**Proteome of Emiliania huxleyi exposed to 100 nM HHQ versus a DMSO control**

The alkylquinolone 2-heptyl-4-quinolone (HHQ) is a quorum-sensing signal from marine Pseudoalteromonas bacteria that can kill susceptible phytoplankton. Cultures of the coccolithophore Emiliania huxleyi received 100 nM HHQ or the DMSO solvent alone for about 72 hours before whole cells were harvested.

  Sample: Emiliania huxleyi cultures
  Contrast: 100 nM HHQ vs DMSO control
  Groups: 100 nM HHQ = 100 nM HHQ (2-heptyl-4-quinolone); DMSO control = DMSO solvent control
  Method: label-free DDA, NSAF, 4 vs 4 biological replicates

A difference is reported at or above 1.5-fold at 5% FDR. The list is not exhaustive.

Of 2906 proteins compared, 169 were higher and 102 lower in “100 nM HHQ” than in “DMSO control”.

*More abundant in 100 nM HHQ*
  EMIHUDRAFT_62542 DNA helicase  9.2-fold, q=0.004
  PEPCK_1 Putative phosphoenolpyruvate carboxykinase  7.8-fold, q=0.0009
  EMIHUDRAFT_437431 Uncharacterized protein  6.4-fold, q=6e-05
  EMIHUDRAFT_357028 Uncharacterized protein  5.9-fold, q=0.0003
  EMIHUDRAFT_435778 Long-chain specific acyl-CoA dehydrogenase  5-fold, q=0.006
  EMIHUDRAFT_442264 AAA+ ATPase domain-containing protein  5-fold, q=5e-05
  EMIHUDRAFT_314315 Proteasomal ATPase OB C-terminal domain-containing protein  4.8-fold, q=0.01
  EMIHUDRAFT_439552 3-ketoacyl-CoA synthase  4.8-fold, q=0.007
  EMIHUDRAFT_432247 SHSP domain-containing protein  4.6-fold, q=0.007
  EMIHUDRAFT_466532 Uncharacterized protein  4.5-fold, q=0.01
  EMIHUDRAFT_436140 Band 7 domain-containing protein  4.5-fold, q=5e-05
  EMIHUDRAFT_424835 Lon protease homolog  4.4-fold, q=0.006
  EMIHUDRAFT_437026 Uncharacterized protein  4.3-fold, q=0.003
  EMIHUDRAFT_66708 Heat shock protein Hsp70, ER  4.3-fold, q=0.0003
  EMIHUDRAFT_214671 Heat shock protein Hsp70  4.3-fold, q=0.0002
  EMIHUDRAFT_439824 SHSP domain-containing protein  4.2-fold, q=0.01
  EMIHUDRAFT_426418 Palmitoyl-protein thioesterase 1  4.2-fold, q=0.02
  EMIHUDRAFT_354643 Inosine/uridine-preferring nucleoside hydrolase domain-containing protein  4.1-fold, q=0.04
  EMIHUDRAFT_355058 Peptidase C1A papain C-terminal domain-containing protein  4-fold, q=0.002
  ECH1 Enoyl-CoA hydratase  3.7-fold, q=0.002
  EMIHUDRAFT_349815 Aldehyde dehydrogenase  3.7-fold, q=0.02
  EMIHUDRAFT_437409 26S proteasome regulatory subunit RPN10  3.5-fold, q=0.02
  EMIHUDRAFT_433456 Superoxide dismutase  3.4-fold, q=0.004
  EMIHUDRAFT_99665 Peptidase C1A papain C-terminal domain-containing protein  3.4-fold, q=0.007
  EMIHUDRAFT_444486 Mitochondrial proton/calcium exchanger protein  3.4-fold, q=0.02
  EMIHUDRAFT_449516 Uncharacterized protein  3.4-fold, q=0.004
  EMIHUDRAFT_118474 Diphthine--ammonia ligase  3.3-fold, q=0.002
  EMIHUDRAFT_312703 BTB domain-containing protein  3.3-fold, q=0.006
  EMIHUDRAFT_439209 Sigma 54 modulation/S30EA ribosomal protein C-terminal domain-containing protein  3.3-fold, q=0.01
  EMIHUDRAFT_208364 Sulfotransferase domain-containing protein  3.3-fold, q=0.004
  EMIHUDRAFT_207972 AMP-dependent synthetase/ligase domain-containing protein  3.3-fold, q=0.009
  EMIHUDRAFT_435247 Uncharacterized protein  3.2-fold, q=0.01
  EMIHUDRAFT_458938 Protein unc-45 homolog B  3.2-fold, q=0.02
  EMIHUDRAFT_430456 NDUFA5/B13 subunit of NADH:ubiquinone oxidoreductase  3.1-fold, q=0.009
  EMIHUDRAFT_442172 Cysteine synthase  3.1-fold, q=0.01
  EMIHUDRAFT_434325 Thioredoxin domain-containing protein  3-fold, q=0.01
  EMIHUDRAFT_433441 Alpha-galactosidase  3-fold, q=0.009
  EMIHUDRAFT_441108 Uncharacterized protein  2.9-fold, q=0.01
  EMIHUDRAFT_204549 TOG domain-containing protein  2.9-fold, q=0.002
  EMIHUDRAFT_435150 Uncharacterized protein  2.9-fold, q=0.009
  EMIHUDRAFT_414472 Phosphomannomutase  2.9-fold, q=0.004
  EMIHUDRAFT_439489 Uncharacterized protein  2.9-fold, q=0.009
  EMIHUDRAFT_452597 Aconitate hydratase  2.8-fold, q=0.0003
  EMIHUDRAFT_444897 Uncharacterized protein  2.8-fold, q=0.01
  EMIHUDRAFT_352537 Cyclic nucleotide-binding domain-containing protein  2.8-fold, q=0.02
  EMIHUDRAFT_432907 Glutathione S-transferase  2.8-fold, q=0.04
  EMIHUDRAFT_423339 Uncharacterized protein  2.8-fold, q=0.004
  SPK1 Putative sphingosine kinase 1  2.8-fold, q=0.04
  EMIHUDRAFT_368369 Methyltransferase  2.8-fold, q=0.002
  EMIHUDRAFT_445218 Tryptophan synthase beta chain-like PALP domain-containing protein  2.8-fold, q=0.04
  EMIHUDRAFT_444285 Alternative oxidase  2.7-fold, q=0.01
  EMIHUDRAFT_437142 Putative alcohol dehydrogenase  2.7-fold, q=0.04
  EMIHUDRAFT_471310 Tyrosinase copper-binding domain-containing protein  2.7-fold, q=0.02
  EMIHUDRAFT_466723 Plastocyanin-like domain-containing protein  2.7-fold, q=0.02
  EMIHUDRAFT_64057 Peptidase M16  2.6-fold, q=0.04
  EMIHUDRAFT_460773 Uncharacterized protein  2.6-fold, q=0.03
  EMIHUDRAFT_445015 Superoxide dismutase  2.6-fold, q=0.05
  EMIHUDRAFT_466116 ATP-dependent metalloprotease FtsH  2.5-fold, q=0.04
  ICL1 Isocitrate lyase  2.5-fold, q=0.0003
  EMIHUDRAFT_439928 Uncharacterized protein  2.5-fold, q=0.01
  EMIHUDRAFT_447692 RING-type E3 ubiquitin transferase  2.5-fold, q=0.04
  EMIHUDRAFT_415365 UBA domain-containing protein  2.5-fold, q=0.02
  EMIHUDRAFT_201102 Peroxiredoxin-like protein  2.4-fold, q=0.009
  EMIHUDRAFT_365420 Protein kinase domain-containing protein  2.4-fold, q=0.04
  EMIHUDRAFT_438642 Putative ABC transporter  2.4-fold, q=0.03
  EMIHUDRAFT_462832 Poly [ADP-ribose] polymerase  2.4-fold, q=0.04
  EMIHUDRAFT_445978 Uncharacterized protein  2.3-fold, q=0.05
  EMIHUDRAFT_468049 Carnitine O-acyltransferase  2.3-fold, q=0.02
  EMIHUDRAFT_454319 Glucokinase  2.3-fold, q=0.01
  EMIHUDRAFT_446652 Peptidase C1A papain C-terminal domain-containing protein  2.3-fold, q=0.002
  EMIHUDRAFT_471318 Uncharacterized protein  2.2-fold, q=0.04
  EMIHUDRAFT_434239 VWFA domain-containing protein  2.2-fold, q=0.005
  EMIHUDRAFT_469568 NDUFA5/B13 subunit of NADH:ubiquinone oxidoreductase  2.2-fold, q=0.04
  EMIHUDRAFT_349982 Amine oxidase domain-containing protein  2.2-fold, q=0.04
  EMIHUDRAFT_456589 AAA+ ATPase domain-containing protein  2.2-fold, q=0.02
  EMIHUDRAFT_459442 Tryptophan synthase beta chain-like PALP domain-containing protein  2.2-fold, q=0.02
  EMIHUDRAFT_422976 Serine hydroxymethyltransferase  2.1-fold, q=0.04
  EMIHUDRAFT_415062 Succinate dehydrogenase [ubiquinone] iron-sulfur subunit, mitochondrial  2.1-fold, q=0.006
  EMIHUDRAFT_437926 Long-chain specific acyl-CoA dehydrogenase  2.1-fold, q=0.03
  EMIHUDRAFT_309752 STI1 domain-containing protein  2-fold, q=0.01
  CPS1 Carbamoyl phosphate synthetase  2-fold, q=0.01
  IDH2 Isocitrate dehydrogenase  2-fold, q=0.02
  EMIHUDRAFT_426881 UTP--glucose-1-phosphate uridylyltransferase  1.9-fold, q=0.01
  EMIHUDRAFT_456273 Uncharacterized protein  1.9-fold, q=0.02
  EMIHUDRAFT_360281 Long-chain specific acyl-CoA dehydrogenase  1.9-fold, q=0.007
  EMIHUDRAFT_448597 Malate dehydrogenase  1.9-fold, q=0.02
  EMIHUDRAFT_353558 Long chain acyl-CoA synthetase  1.9-fold, q=0.04
  EMIHUDRAFT_431854 Uncharacterized protein  1.9-fold, q=0.04
  psbY Photosystem II reaction center protein Y  1.9-fold, q=0.004
  EMIHUDRAFT_432606 Succinate-semialdehyde dehydrogenase  1.9-fold, q=0.002
  EMIHUDRAFT_255022 Uncharacterized protein  1.8-fold, q=0.04
  OCT1 Ornithine carbamoyltransferase  1.8-fold, q=0.009
  EMIHUDRAFT_418536 Clp R domain-containing protein  1.8-fold, q=0.04
  EMIHUDRAFT_435400 Acetyl-CoA acetyltransferase  1.8-fold, q=0.02
  EMIHUDRAFT_439634 Sulfotransferase domain-containing protein  1.8-fold, q=0.04
  EMIHUDRAFT_453564 Lipoprotein  1.7-fold, q=0.05
  EMIHUDRAFT_210547 Thioredoxin domain-containing protein  1.7-fold, q=0.01
  EMIHUDRAFT_441908 Endoplasmic reticulum resident protein 29 C-terminal domain-containing protein  1.7-fold, q=0.03
  EMIHUDRAFT_434985 Uncharacterized protein  1.7-fold, q=0.04
  EMIHUDRAFT_438455 Fumarate hydratase  1.6-fold, q=0.02
  EMIHUDRAFT_442710 Uncharacterized protein  1.6-fold, q=0.006
  EMIHUDRAFT_439012 Uncharacterized protein  1.6-fold, q=0.03
  EMIHUDRAFT_423950 Dihydroxy-acid dehydratase  1.6-fold, q=0.04
  EMIHUDRAFT_440893 Uncharacterized protein  1.6-fold, q=0.004
  EMIHUDRAFT_456826 Proliferating cell nuclear antigen  1.6-fold, q=0.05
  EMIHUDRAFT_450514 Succinate dehydrogenase flavo protein subunit,subunit A Fp subunit, mitochondrial  1.5-fold, q=0.009
  A0A0D3KTI5 CobW/HypB/UreG nucleotide-binding domain-containing protein  1.5-fold, q=0.02
  ACAT1 Acetyl-CoA acetyl transferase  1.5-fold, q=0.02
  EMIHUDRAFT_432610 Uncharacterized protein  1.5-fold, q=0.03
  EMIHUDRAFT_447219 Thioredoxin domain-containing protein  1.5-fold, q=0.02
  EMIHUDRAFT_439301 Succinate--CoA ligase  1.5-fold, q=0.03
  EMIHUDRAFT_417649 Succinate--CoA ligase  1.5-fold, q=0.03
  EMIHUDRAFT_455078 Uncharacterized protein  1.5-fold, q=0.03
  EMIHUDRAFT_457104 EF-hand domain-containing protein  1.5-fold, q=0.02

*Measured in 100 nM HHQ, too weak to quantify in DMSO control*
  EMIHUDRAFT_438754 3-hydroxyisobutyrate dehydrogenase  4/4 replicates
  EMIHUDRAFT_68288 Flavodoxin-like domain-containing protein  4/4 replicates
  EMIHUDRAFT_206896 Uncharacterized protein  4/4 replicates
  EMIHUDRAFT_433014 von Willebrand factor type A domain-containing protein  4/4 replicates
  EMIHUDRAFT_106050 DNA helicase  4/4 replicates
  EMIHUDRAFT_433504 Iron-sulfur cluster assembly protein  4/4 replicates
  EMIHUDRAFT_40909 DNA replication licensing factor MCM4  4/4 replicates
  EMIHUDRAFT_200297 DNA helicase  4/4 replicates
  EMIHUDRAFT_436006 Threonylcarbamoyl-AMP synthase  4/4 replicates
  EMIHUDRAFT_258184 Glutaryl-CoA dehydrogenase  4/4 replicates
  EMIHUDRAFT_220180 Sulfotransferase domain-containing protein  4/4 replicates
  EMIHUDRAFT_51597 DNA replication licensing factor MCM4  4/4 replicates
  EMIHUDRAFT_370730 Kazal-like domain-containing protein  4/4 replicates
  EMIHUDRAFT_432589 Palmitoyl-protein thioesterase 1  4/4 replicates
  EMIHUDRAFT_54868 Prenyl transferase  4/4 replicates
  EMIHUDRAFT_436821 Uncharacterized protein  4/4 replicates
  EMIHUDRAFT_436109 F5/8 type C domain-containing protein  4/4 replicates
  EMIHUDRAFT_457592 homogentisate 1,2-dioxygenase  4/4 replicates
  EMIHUDRAFT_420714 Uncharacterized protein  4/4 replicates
  EMIHUDRAFT_418276 ATP-dependent DNA helicase  4/4 replicates
  EMIHUDRAFT_471303 Cyclic nucleotide-binding domain-containing protein  4/4 replicates
  EMIHUDRAFT_469945 VWFA domain-containing protein  4/4 replicates
  EMIHUDRAFT_432014 Uncharacterized protein  4/4 replicates
  EMIHUDRAFT_233634 DNA helicase  4/4 replicates
  EMIHUDRAFT_459877 Sugar phosphate phosphatase  4/4 replicates
  EMIHUDRAFT_460408 Major facilitator superfamily (MFS) profile domain-containing protein  4/4 replicates
  EMIHUDRAFT_358989 Uncharacterized protein  4/4 replicates
  EMIHUDRAFT_259149 Uncharacterized protein  4/4 replicates
  EMIHUDRAFT_426446 Metalloprotease  4/4 replicates
  EMIHUDRAFT_463010 Peptidase family M48  4/4 replicates
  EMIHUDRAFT_463142 SWIM-type domain-containing protein  4/4 replicates
  EMIHUDRAFT_438674 Choline transporter-like protein  4/4 replicates
  EMIHUDRAFT_470725 Dipeptidase  4/4 replicates
  EMIHUDRAFT_456642 Uncharacterized protein  4/4 replicates
  EMIHUDRAFT_53015 Glycerol-3-phosphate dehydrogenase  4/4 replicates
  EMIHUDRAFT_224173 indole-3-glycerol-phosphate synthase  4/4 replicates
  EMIHUDRAFT_416107 Hydroxymethylglutaryl-CoA lyase  4/4 replicates
  EMIHUDRAFT_470197 Uncharacterized protein  4/4 replicates
  EMIHUDRAFT_464665 Long-chain specific acyl-CoA dehydrogenase  4/4 replicates
  EMIHUDRAFT_442083 Magnesium transporter  4/4 replicates
  EMIHUDRAFT_445667 Cysteine synthase  4/4 replicates
  POLD2 DNA polymeras-like protein subunit POLD2  4/4 replicates
  VPS31B Vacuolar protein sorting protein 31B  4/4 replicates
  EMIHUDRAFT_449324 Uncharacterized protein  4/4 replicates
  EMIHUDRAFT_312754 RNA helicase  4/4 replicates
  EMIHUDRAFT_436719 Putative acetyl CoA oxidase  4/4 replicates
  EMIHUDRAFT_430115 Tyrosine specific protein phosphatases domain-containing protein  4/4 replicates
  EMIHUDRAFT_218087 Beta-lactamase-related domain-containing protein  4/4 replicates
  EMIHUDRAFT_349539 Rad21/Rec8-like protein N-terminal domain-containing protein  4/4 replicates
  EMIHUDRAFT_228381 Uncharacterized protein  4/4 replicates
  EMIHUDRAFT_248716 Dipeptidase  4/4 replicates
  EMIHUDRAFT_210941 ATP-dependent RNA helicase  4/4 replicates
  EMIHUDRAFT_429077 ATP-binding cassette transporter  4/4 replicates
  EMIHUDRAFT_466342 Glycoside hydrolase family 2 catalytic domain-containing protein  4/4 replicates
  EMIHUDRAFT_463630 Blue (type 1) copper domain-containing protein  4/4 replicates

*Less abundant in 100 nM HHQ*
  PKS3 Polyketide synthase  9.1-fold, q=0.0001
  EMIHUDRAFT_450146 Myosin motor domain-containing protein  4.5-fold, q=0.01
  EMIHUDRAFT_426799 Myosin motor domain-containing protein  4.5-fold, q=0.008
  EMIHUDRAFT_245960 Myb-like domain-containing protein  3.9-fold, q=0.008
  EMIHUDRAFT_433204 Uncharacterized protein  3.5-fold, q=0.01
  EMIHUDRAFT_428168 Translation factor GUF1 homolog, mitochondrial  3.4-fold, q=0.02
  EMIHUDRAFT_465210 Cation/H+ exchanger domain-containing protein  3.3-fold, q=0.01
  EMIHUDRAFT_462917 Glutamyl-tRNA reductase  3.3-fold, q=0.002
  EMIHUDRAFT_521952 Oligosaccharyl transferase  3.2-fold, q=0.006
  PGM_PMM phosphoglucomutase (alpha-D-glucose-1,6-bisphosphate-dependent)  3.2-fold, q=0.04
  EMIHUDRAFT_460946 Amino acid transporter transmembrane domain-containing protein  3.2-fold, q=0.02
  EMIHUDRAFT_436974 Fungal lipase-type domain-containing protein  3.1-fold, q=0.02
  EMIHUDRAFT_433309 Proliferation-associated protein 2G4  3.1-fold, q=0.004
  EMIHUDRAFT_72853 asparagine synthase (glutamine-hydrolyzing)  3.1-fold, q=0.004
  EMIHUDRAFT_77213 Ribosomal protein L19  2.9-fold, q=0.04
  EMIHUDRAFT_114012 Uncharacterized protein  2.8-fold, q=0.01
  EMIHUDRAFT_447079 Uncharacterized protein  2.7-fold, q=0.01
  EMIHUDRAFT_428828 Myosin motor domain-containing protein  2.7-fold, q=0.02
  EMIHUDRAFT_62759 NADH-cytochrome B5 reductase  2.7-fold, q=0.004
  EMIHUDRAFT_434306 HMG box domain-containing protein  2.7-fold, q=0.001
  EMIHUDRAFT_469192 Importin N-terminal domain-containing protein  2.6-fold, q=0.01
  EMIHUDRAFT_242970 methionine synthase  2.6-fold, q=0.01
  EMIHUDRAFT_217561 Thioesterase domain-containing protein  2.6-fold, q=0.03
  EMIHUDRAFT_521922 Phosphoenolpyruvate carboxylase  2.5-fold, q=0.05
  EMIHUDRAFT_469383 dolichyl-diphosphooligosaccharide--protein glycotransferase  2.5-fold, q=0.02
  EMIHUDRAFT_434191 Uncharacterized protein  2.5-fold, q=0.03
  EMIHUDRAFT_434327 Rieske domain-containing protein  2.5-fold, q=0.04
  A0A0D3K8U5 Helicase C-terminal domain-containing protein  2.5-fold, q=0.04
  EMIHUDRAFT_243338 Phosphoglycerate mutase  2.5-fold, q=0.02
  EMIHUDRAFT_459906 Uncharacterized protein  2.4-fold, q=0.03
  EMIHUDRAFT_467625 Uncharacterized protein  2.4-fold, q=0.05
  EMIHUDRAFT_311681 Heat shock protein 70  2.4-fold, q=0.02
  EMIHUDRAFT_469914 Uncharacterized protein  2.3-fold, q=0.007
  EMIHUDRAFT_235206 Uncharacterized protein  2.3-fold, q=0.006
  EMIHUDRAFT_440918 DUF2470 domain-containing protein  2.3-fold, q=0.04
  EMIHUDRAFT_216021 PSP proline-rich domain-containing protein  2.3-fold, q=0.04
  EMIHUDRAFT_205459 Peptidyl-prolyl cis-trans isomerase  2.2-fold, q=0.006
  EMIHUDRAFT_464582 RNA helicase  2.2-fold, q=0.02
  EMIHUDRAFT_64403 Obg-like ATPase 1  2.2-fold, q=0.04
  EMIHUDRAFT_467805 Uncharacterized protein  2.2-fold, q=0.01
  EMIHUDRAFT_454249 Uncharacterized protein  2.2-fold, q=0.05
  EMIHUDRAFT_456249 Crooked neck protein  2.1-fold, q=0.03
  EMIHUDRAFT_239530 Endoplasmic reticulum vesicle transporter C-terminal domain-containing protein  2.1-fold, q=0.05
  EMIHUDRAFT_420385 Uncharacterized protein  2.1-fold, q=0.02
  EMIHUDRAFT_434865 Uncharacterized protein  2.1-fold, q=0.03
  EMIHUDRAFT_415402 40S ribosomal protein S8  2.1-fold, q=0.02
  EMIHUDRAFT_444481 Uncharacterized protein  2-fold, q=0.006
  EMIHUDRAFT_354741 40S ribosomal protein S6  2-fold, q=0.01
  EMIHUDRAFT_237754 EF-hand domain-containing protein  2-fold, q=0.02
  EMIHUDRAFT_419394 RRM domain-containing protein  2-fold, q=0.02
  EMIHUDRAFT_450657 Uncharacterized protein  2-fold, q=0.03
  EMIHUDRAFT_470522 monogalactosyldiacylglycerol synthase  2-fold, q=0.04
  EMIHUDRAFT_108051 K Homology domain-containing protein  1.9-fold, q=0.02
  EMIHUDRAFT_434457 Large ribosomal subunit protein uL18c  1.9-fold, q=0.04
  EMIHUDRAFT_444553 FAD-binding domain-containing protein  1.8-fold, q=0.02
  EMIHUDRAFT_114964 Histone H2B  1.8-fold, q=0.004
  EMIHUDRAFT_73959 CTP synthase  1.8-fold, q=0.04
  EMIHUDRAFT_229044 Uncharacterized protein  1.8-fold, q=0.04
  EMIHUDRAFT_225692 glutamate synthase (ferredoxin)  1.8-fold, q=0.02
  EMIHUDRAFT_438398 40S ribosomal protein S3a  1.8-fold, q=0.01
  EMIHUDRAFT_467752 ABC1 atypical kinase-like domain-containing protein  1.7-fold, q=0.03
  EMIHUDRAFT_436031 Delta CA  1.7-fold, q=0.01
  EMIHUDRAFT_434648 Large ribosomal subunit protein uL18 C-terminal eukaryotes domain-containing protein  1.7-fold, q=0.007
  EMIHUDRAFT_316252 40S ribosomal protein S3a  1.7-fold, q=0.01
  EMIHUDRAFT_317566 Peptidyl-prolyl cis-trans isomerase  1.7-fold, q=0.02
  EMIHUDRAFT_440838 Uncharacterized protein  1.6-fold, q=0.03
  EMIHUDRAFT_423073 methionine synthase  1.6-fold, q=0.004
  EMIHUDRAFT_444341 Uncharacterized protein  1.6-fold, q=0.04
  EMIHUDRAFT_59431 Large ribosomal subunit protein uL23 N-terminal domain-containing protein  1.5-fold, q=0.02
  EMIHUDRAFT_428796 60S ribosomal protein L35A  1.5-fold, q=0.04
  EMIHUDRAFT_438676 C2 domain-containing protein  1.5-fold, q=0.03
  EMIHUDRAFT_455983 Glutamine amidotransferase type-2 domain-containing protein  1.5-fold, q=0.03
  EMIHUDRAFT_68109 Putative cytochrome-c peroxidase  1.5-fold, q=0.04

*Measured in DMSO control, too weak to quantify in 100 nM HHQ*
  EMIHUDRAFT_246165 Uncharacterized protein  4/4 replicates
  EMIHUDRAFT_204278 Myb-like domain-containing protein  4/4 replicates
  EMIHUDRAFT_460669 Nucleoplasmin-like domain-containing protein  4/4 replicates
  EMIHUDRAFT_454147 Fatty acid desaturase domain-containing protein  4/4 replicates
  EMIHUDRAFT_196557 Uncharacterized protein  4/4 replicates
  EMIHUDRAFT_232097 Tudor domain-containing protein  4/4 replicates
  EMIHUDRAFT_122925 Uncharacterized protein  4/4 replicates
  EMIHUDRAFT_463715 Uncharacterized protein  4/4 replicates
  EMIHUDRAFT_227731 Inorganic phosphate transporter  4/4 replicates
  EMIHUDRAFT_462815 DNA topoisomerase type I  4/4 replicates
  EMIHUDRAFT_241505 FHA domain-containing protein  4/4 replicates
  EMIHUDRAFT_453035 FAD dependent oxidoreductase domain-containing protein  4/4 replicates
  EMIHUDRAFT_450988 RRM domain-containing protein  4/4 replicates
  A0A0D3KKM8 Signal recognition particle receptor subunit alpha homolog  4/4 replicates
  EMIHUDRAFT_250725 Uncharacterized protein  4/4 replicates
  EMIHUDRAFT_108180 Saposin B-type domain-containing protein  4/4 replicates
  EMIHUDRAFT_434233 Uncharacterized protein  4/4 replicates
  EMIHUDRAFT_358023 RRM domain-containing protein  4/4 replicates
  EMIHUDRAFT_439170 Immune mapped protein 2 N-terminal domain-containing protein  4/4 replicates
  EMIHUDRAFT_103787 Uncharacterized protein  4/4 replicates
  EMIHUDRAFT_421357 Cation/H+ exchanger domain-containing protein  4/4 replicates
  EMIHUDRAFT_111596 Protein kinase domain-containing protein  4/4 replicates
  EMIHUDRAFT_465353 ATP-grasp domain-containing protein  4/4 replicates
  VDE2 Violaxanthin de-epoxidase  4/4 replicates
  EMIHUDRAFT_231208 Uncharacterized protein  4/4 replicates
  EMIHUDRAFT_468503 Fe2OG dioxygenase domain-containing protein  4/4 replicates
  EMIHUDRAFT_66324 Eukaryotic translation initiation factor 5B  4/4 replicates
  EMIHUDRAFT_464698 Putative PAS domain sensor hybrid histidine kinase  4/4 replicates
  PKS4 Polyketide synthase  4/4 replicates

Raised proteins include Hsp70 chaperones, small heat shock proteins, Lon protease, proteasome components and enzymes of fatty-acid β-oxidation, including acyl-CoA dehydrogenase, enoyl-CoA hydratase and carnitine O-acyltransferase, along with phosphoenolpyruvate carboxykinase. Several DNA helicases and MCM4 replication licensing factors were detected only in treated cells, consistent with disrupted DNA replication. Polyketide synthase PKS3 and myosin motor proteins fall, and PKS4 was not detected in treated cells.